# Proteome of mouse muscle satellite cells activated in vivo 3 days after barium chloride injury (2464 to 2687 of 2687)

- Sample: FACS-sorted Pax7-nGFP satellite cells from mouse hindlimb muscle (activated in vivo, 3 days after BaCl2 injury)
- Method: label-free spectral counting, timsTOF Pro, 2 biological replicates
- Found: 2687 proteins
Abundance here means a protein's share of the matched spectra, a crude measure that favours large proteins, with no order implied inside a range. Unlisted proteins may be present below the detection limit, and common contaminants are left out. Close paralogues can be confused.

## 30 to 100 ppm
Aars2 (Alanine--tRNA ligase, mitochondrial) [Q14CH7]; Abitram (Protein Abitram) [Q80ZQ9]; Acadsb (Short/branched chain specific acyl-CoA dehydrogenase, mitochondrial) [Q9DBL1]; Acot1/Acot6/Acot4/… (Acyl-coenzyme A thioesterase 1) [O55137]; Acsl3 (Fatty acid CoA ligase Acsl3) [Q9CZW4]; Actbl2 (Beta-actin-like protein 2) [Q8BFZ3]; Ada (Adenosine deaminase) [P03958]; Akr7a2 (Aflatoxin B1 aldehyde reductase member 2) [Q8CG76]; Aldh6a1 (Methylmalonate-semialdehyde/malonate-semialdehyde dehydrogenase [acylating], mitochondrial) [Q9EQ20]; Anapc16 (Anaphase-promoting complex subunit 16) [Q9CPV2]; Ankrd10 (Ankyrin repeat domain-containing protein 10) [Q99LW0]; Ap2s1 (AP-2 complex subunit sigma) [P62743]; Aqp1 (Aquaporin-1) [Q02013]; Arfgef2/Arfgef1 (Brefeldin A-inhibited guanine nucleotide-exchange protein 2) [A2A5R2]; Arhgap17 (Rho GTPase-activating protein 17) [Q3UIA2]; Arhgap22 (Rho GTPase-activating protein 22) [Q8BL80]; Arl8a (ADP-ribosylation factor-like protein 8A) [Q8VEH3]; Arl8b (ADP-ribosylation factor-like protein 8B) [Q9CQW2]; Arln (Sarcoplasmic/endoplasmic reticulum calcium ATPase regulator ARLN) [Q99M08]; Armcx2 (Armadillo repeat-containing X-linked protein 2) [Q6A058].
Atad2 (ATPase family AAA domain-containing protein 2) [Q8CDM1]; Ate1 (Arginyl-tRNA--protein transferase 1) [Q9Z2A5]; Atg7 (Ubiquitin-like modifier-activating enzyme ATG7) [Q9D906]; B2m (Beta-2-microglobulin) [P01887]; Bag2 (BAG family molecular chaperone regulator 2) [Q91YN9]; Bub1b (Mitotic checkpoint serine/threonine-protein kinase BUB1 beta) [Q9Z1S0]; C8g (Complement component C8 gamma chain) [Q8VCG4]; Cacna2d1 (Voltage-dependent calcium channel subunit alpha-2/delta-1) [O08532]; Capn6 (Calpain-6) [O35646]; Ccdc12 (Coiled-coil domain-containing protein 12) [Q8R344]; Ccdc134 (Coiled-coil domain-containing protein 134) [Q8C7V8]; Cdc16 (Cell division cycle protein 16 homolog) [Q8R349]; Cdc27 (Cell division cycle protein 27 homolog) [A2A6Q5]; Cdca8 (Borealin) [Q8BHX3]; Chchd6 (MICOS complex subunit Mic25) [Q91VN4]; Chd7/Chd6/Chd8/… (Chromodomain-helicase-DNA-binding protein 7) [A2AJK6]; Chlsn (Cholesin) [Q9CXL3]; Chmp3 (Charged multivesicular body protein 3) [Q9CQ10]; Clasp2 (CLIP-associating protein 2) [Q8BRT1]; Coa7 (Cytochrome c oxidase assembly factor 7) [Q921H9].
Coil (Coilin) [Q5SU73]; Commd6 (COMM domain-containing protein 6) [Q3V4B5]; Comt (Catechol O-methyltransferase) [O88587]; Coq5 (2-methoxy-6-polyprenyl-1,4-benzoquinol methylase, mitochondrial) [Q9CXI0]; Cpsf4 (Cleavage and polyadenylation specificity factor subunit 4) [Q8BQZ5]; Cpt2 (Carnitine O-palmitoyltransferase 2, mitochondrial) [P52825]; Crip1 (Cysteine-rich protein 1) [P63254]; Crlf3 (Cytokine receptor-like factor 3) [Q9Z2L7]; Csnk1d (Casein kinase I isoform delta) [Q9DC28]; Csrp2 (Cysteine and glycine-rich protein 2) [P97314]; Ctbp1 (C-terminal-binding protein 1) [O88712]; Ctu2 (Cytoplasmic tRNA 2-thiolation protein 2) [Q3U308]; Dad1 (Dolichyl-diphosphooligosaccharide--protein glycosyltransferase subunit DAD1) [P61804]; Dcun1d1 (DCN1-like protein 1) [Q9QZ73]; Ddx10 (Probable ATP-dependent RNA helicase DDX10) [Q80Y44]; Ddx41 (Probable ATP-dependent RNA helicase DDX41) [Q91VN6]; Degs1 (Sphingolipid delta(4)-desaturase DES1) [O09005]; Dera (Deoxyribose-phosphate aldolase) [Q91YP3]; Dhps (Deoxyhypusine synthase) [Q3TXU5]; Dmap1 (DNA methyltransferase 1-associated protein 1) [Q9JI44].
Dnajb6/Dnajb7 (DnaJ homolog subfamily B member 6) [O54946]; Dnajc3 (DnaJ homolog subfamily C member 3) [Q91YW3]; Dnajc8 (DnaJ homolog subfamily C member 8) [Q6NZB0]; Dpf2 (Zinc finger protein ubi-d4) [Q61103]; Dst (Dystonin) [Q91ZU6]; Eefsec (Selenocysteine-specific elongation factor) [Q9JHW4]; Ehbp1l1 (EH domain-binding protein 1-like protein 1) [Q99MS7]; Eif4e2 (Eukaryotic translation initiation factor 4E type 2) [Q8BMB3]; Epn1 (Epsin-1) [Q80VP1]; Epn2 (Epsin-2) [Q8CHU3]; Eps15 (Epidermal growth factor receptor substrate 15) [P42567]; Erc1 (ELKS/Rab6-interacting/CAST family member 1) [Q99MI1]; F10 (Coagulation factor X) [O88947]; F13a1 (Coagulation factor XIII A chain) [Q8BH61]; Fads3 (Fatty acid desaturase 3) [Q9JJE7]; Fam177a1 (Protein FAM177A1) [Q8BR63]; Fam76b (Protein FAM76B) [Q80XP8]; Fastkd2 (FAST kinase domain-containing protein 2, mitochondrial) [Q922E6]; Fbxw8 (F-box/WD repeat-containing protein 8) [Q8BIA4]; Fcf1 (rRNA-processing protein FCF1 homolog) [Q9CTH6].
Fech (Ferrochelatase, mitochondrial) [P22315]; Glb1 (Beta-galactosidase) [P23780]; Gnl1 (Guanine nucleotide-binding protein-like 1) [P36916]; Gosr1 (Golgi SNAP receptor complex member 1) [O88630]; Gpaa1 (GPI-anchor transamidase component GPAA1) [Q9WTK3]; Gpc1 (Glypican-1) [Q9QZF2]; Gpx8 (Probable glutathione peroxidase 8) [Q9D7B7]; Grpel2 (GrpE protein homolog 2, mitochondrial) [O88396]; Gtf3c1 (General transcription factor 3C polypeptide 1) [Q8K284]; Hmgn2 (Non-histone chromosomal protein HMG-17) [P09602]; Hmmr (Hyaluronan mediated motility receptor) [Q00547]; Hsdl2 (Hydroxysteroid dehydrogenase-like protein 2) [Q2TPA8]; Igf2 (Insulin-like growth factor 2) [P09535]; Igfbp3 (Insulin-like growth factor-binding protein 3) [P47878]; Impdh1 (Inosine-5'-monophosphate dehydrogenase 1) [P50096]; Isy1 (Pre-mRNA-splicing factor ISY1 homolog) [Q69ZQ2]; Itch (E3 ubiquitin-protein ligase Itchy) [Q8C863]; Iws1 (Protein IWS1 homolog) [Q8C1D8]; Jmjd6 (Bifunctional arginine demethylase and lysyl-hydroxylase JMJD6) [Q9ERI5]; Krt8 (Keratin, type II cytoskeletal 8) [P11679].
Kti12 (Protein KTI12 homolog) [Q9D1R2]; Leo1 (RNA polymerase-associated protein LEO1) [Q5XJE5]; Llgl1 (Lethal(2) giant larvae protein homolog 1) [Q80Y17]; Lsm14b (Protein LSM14 homolog B) [Q8CGC4]; Lsm6 (U6 snRNA-associated Sm-like protein LSm6) [P62313]; Maged1 (Melanoma-associated antigen D1) [Q9QYH6]; Mapk14 (Mitogen-activated protein kinase 14) [P47811]; Mars2 (Methionine--tRNA ligase, mitochondrial) [Q499X9]; Mbp (Myelin basic protein) [P04370]; Mcts2/Mcts1 (Malignant T-cell-amplified sequence 2) [Q9CQ21]; Mecr (Enoyl-[acyl-carrier-protein] reductase, mitochondrial) [Q9DCS3]; Med1 (Mediator of RNA polymerase II transcription subunit 1) [Q925J9]; Mfn1 (Mitofusin-1) [Q811U4]; Minpp1 (Multiple inositol polyphosphate phosphatase 1) [Q9Z2L6]; Mob4 (MOB-like protein phocein) [Q6PEB6]; Morf4l2 (Mortality factor 4-like protein 2) [Q9R0Q4]; Mphosph8 (M-phase phosphoprotein 8) [Q3TYA6]; Mrpl18 (Large ribosomal subunit protein uL18m) [Q9CQL5]; Mrpl22 (Large ribosomal subunit protein uL22m) [Q8BU88]; Mrpl27 (Large ribosomal subunit protein bL27m) [Q99N92].
Mrpl38 (Large ribosomal subunit protein mL38) [Q8K2M0]; Mrpl45 (Large ribosomal subunit protein mL45) [Q9D0Q7]; Mrps15 (Small ribosomal subunit protein uS15m) [Q9DC71]; Mrps21 (Small ribosomal subunit protein bS21m) [P58059]; Msmo1 (Methylsterol monooxygenase 1) [Q9CRA4]; Mtch1 (Mitochondrial carrier homolog 1) [Q791T5]; Mustn1 (Musculoskeletal embryonic nuclear protein 1) [Q99JI1]; Myh1 (Myosin-1) [Q5SX40]; Myod1 (Myoblast determination protein 1) [P10085]; Nck1 (SH2/SH3 adapter protein Nck1) [Q99M51]; Nckap1 (Nck-associated protein 1) [P28660]; Ndc80 (Kinetochore protein NDC80 homolog) [Q9D0F1]; Ndufa2 (NADH dehydrogenase [ubiquinone] 1 alpha subcomplex subunit 2) [Q9CQ75]; Ndufb1 (NADH dehydrogenase [ubiquinone] 1 beta subcomplex subunit 1) [P0DN34]; Ndufb9 (NADH dehydrogenase [ubiquinone] 1 beta subcomplex subunit 9) [Q9CQJ8]; Nek7 (Serine/threonine-protein kinase Nek7) [Q9ES74]; Nenf (Neudesin) [Q9CQ45]; Nfix (Nuclear factor 1 X-type) [P70257]; Nol7 (U3 small nucleolar RNA-associated protein NOL7) [Q9D7Z3]; Nol8 (Nucleolar protein 8) [Q3UHX0].
Otud6b (Deubiquitinase OTUD6B) [Q8K2H2]; Pcnt (Pericentrin) [P48725]; Peg10 (Retrotransposon-derived protein PEG10) [Q7TN75]; Pex5 (Peroxisomal targeting signal 1 receptor) [O09012]; Pgam2 (Phosphoglycerate mutase 2) [O70250]; Phf5a (PHD finger-like domain-containing protein 5A) [P83870]; Pip4p2 (Type 2 phosphatidylinositol 4,5-bisphosphate 4-phosphatase) [Q9CZX7]; Plbd2 (Putative phospholipase B-like 2) [Q3TCN2]; Pofut1 (GDP-fucose protein O-fucosyltransferase 1) [Q91ZW2]; Poglut2 (Protein O-glucosyltransferase 2) [Q9JHP7]; Polr3f (DNA-directed RNA polymerase III subunit RPC6) [Q921X6]; Ppif (Peptidyl-prolyl cis-trans isomerase F, mitochondrial) [Q99KR7]; Ppil2 (RING-type E3 ubiquitin-protein ligase PPIL2) [Q9D787]; Ppil4 (Peptidyl-prolyl cis-trans isomerase-like 4) [Q9CXG3]; Ppp1cc (Serine/threonine-protein phosphatase PP1-gamma catalytic subunit) [P63087]; Prkab1 (5'-AMP-activated protein kinase subunit beta-1) [Q9R078]; Prkag1 (5'-AMP-activated protein kinase subunit gamma-1) [O54950]; Prodh (Proline dehydrogenase 1, mitochondrial) [Q9WU79]; Prps2 (Ribose-phosphate pyrophosphokinase 2) [Q9CS42]; Pura (Transcriptional activator protein Pur-alpha) [P42669].
Rab35 (Ras-related protein Rab-35) [Q6PHN9]; Rab5b (Ras-related protein Rab-5B) [P61021]; Rab8b (Ras-related protein Rab-8B) [P61028]; Rabgap1 (Rab GTPase-activating protein 1) [A2AWA9]; Rad23a (UV excision repair protein RAD23 homolog A) [P54726]; Rad51 (DNA repair protein RAD51 homolog 1) [Q08297]; Rars2 (Probable arginine--tRNA ligase, mitochondrial) [Q3U186]; Rbbp5 (Retinoblastoma-binding protein 5) [Q8BX09]; Rbfox1 (RNA binding protein fox-1 homolog 1) [Q9JJ43]; Rbm5 (RNA-binding protein 5) [Q91YE7]; Rbms1 (RNA-binding motif, single-stranded-interacting protein 1) [Q91W59]; Reep5 (Receptor expression-enhancing protein 5) [Q60870]; Rngtt (mRNA-capping enzyme) [O55236]; Rpa2 (Replication protein A 32 kDa subunit) [Q62193]; Rpap1 (RNA polymerase II-associated protein 1) [Q80TE0]; Rprd2 (Regulation of nuclear pre-mRNA domain-containing protein 2) [Q6NXI6]; Rsl24d1 (Probable ribosome biogenesis protein RLP24) [Q99L28]; Rwdd4 (RWD domain-containing protein 4) [Q9CPR1]; Sap18 (Histone deacetylase complex subunit SAP18) [O55128]; Scaf8/Scaf4 (SR-related and CTD-associated factor 8) [Q6DID3].
Scfd2 (Sec1 family domain-containing protein 2) [Q8BTY8]; Sfxn3 (Sideroflexin-3) [Q91V61]; Slc29a1 (Equilibrative nucleoside transporter 1) [Q9JIM1]; Slc39a7 (Zinc transporter SLC39A7) [Q31125]; Smad4 (Mothers against decapentaplegic homolog 4) [P97471]; Smn1 (Survival motor neuron protein) [P97801]; Snx9 (Sorting nexin-9) [Q91VH2]; Sorcs2 (VPS10 domain-containing receptor SorCS2) [Q9EPR5]; Spart (Spartin) [Q8R1X6]; Srek1 (Splicing regulatory glutamine/lysine-rich protein 1) [Q8BZX4]; Stat3 (Signal transducer and activator of transcription 3) [P42227]; Strip1 (Striatin-interacting protein 1) [Q8C079]; Strn4 (Striatin-4) [P58404]; Suv39h1 (Histone-lysine N-methyltransferase SUV39H1) [O54864]; Tab1 (TGF-beta-activated kinase 1 and MAP3K7-binding protein 1) [Q8CF89]; Telo2 (Telomere length regulation protein TEL2 homolog) [Q9DC40]; Tfip11 (Tuftelin-interacting protein 11) [Q9ERA6]; Thoc3 (THO complex subunit 3) [Q8VE80]; Thoc5 (THO complex subunit 5 homolog) [Q8BKT7]; Timm29 (Mitochondrial import inner membrane translocase subunit Tim29) [Q8BGX2].
Tm9sf1 (Transmembrane 9 superfamily member 1) [Q9DBU0]; Tnks1bp1 (182 kDa tankyrase-1-binding protein) [P58871]; Tox4 (TOX high mobility group box family member 4) [Q8BU11]; Tp53rkb (EKC/KEOPS complex subunit Tp53rkb) [Q99PW4]; Tpd52 (Tumor protein D52) [Q62393]; Trmt61a (tRNA (adenine(58)-N(1))-methyltransferase catalytic subunit TRMT61A) [Q80XC2]; Trp53i11 (Tumor protein p53-inducible protein 11) [Q4QQM4]; Ttc27 (Tetratricopeptide repeat protein 27) [Q8CD92]; Ube2e1/Ube2e3/Ube2e2 (Ubiquitin-conjugating enzyme E2 E1) [P52482]; Ube2r2 (Ubiquitin-conjugating enzyme E2 R2) [Q6ZWZ2]; Ubl5 (Ubiquitin-like protein 5) [Q9EPV8]; Ubr7 (Putative E3 ubiquitin-protein ligase UBR7) [Q8BU04]; Ufc1 (Ubiquitin-fold modifier-conjugating enzyme 1) [Q9CR09]; Ufl1 (E3 UFM1-protein ligase 1) [Q8CCJ3]; Upp1 (Uridine phosphorylase 1) [P52624]; Vamp4 (Vesicle-associated membrane protein 4) [O70480]; Vwa5a (von Willebrand factor A domain-containing protein 5A) [Q99KC8]; Wbp4 (WW domain-binding protein 4) [Q61048]; Wdr55 (WD repeat-containing protein 55) [Q9CX97]; Wnk1 (Serine/threonine-protein kinase WNK1) [P83741].
Xpo6 (Exportin-6) [Q924Z6]; Ythdf1 (YTH domain-containing family protein 1) [P59326]; Zc3h4 (Zinc finger CCCH domain-containing protein 4) [Q6ZPZ3]; Znf280c (Zinc finger protein 280C) [Q6P3Y5].